ROSINTL182_07834, Basic membrane protein in Roseburia intestinalis

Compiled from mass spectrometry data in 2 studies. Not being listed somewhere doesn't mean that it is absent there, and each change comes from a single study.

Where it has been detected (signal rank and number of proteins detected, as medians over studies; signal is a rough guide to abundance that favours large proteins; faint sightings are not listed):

  cultured cells; rank 510 of 1600 (2 studies, 320 to 710)

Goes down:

  Roseburia intestinalis cultures grown anaerobically in mGAM medium; duloxetine vs DMSO control: 1.3× (n=3)
  Roseburia intestinalis cultures grown anaerobically in mGAM medium; duloxetine plus isosteviol vs DMSO control: 1.5× (n=3)